Title: NCU02291 Glutaryl-CoA dehydrogenase in Neurospora crassa

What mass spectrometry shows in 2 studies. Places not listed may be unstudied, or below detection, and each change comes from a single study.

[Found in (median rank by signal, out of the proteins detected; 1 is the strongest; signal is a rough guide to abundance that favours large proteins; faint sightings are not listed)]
conidia  #1000 of 3600 (1 study)
cultured cells  #1600 of 3600 (1 study)
mycelium  #1600 of 3600 (1 study)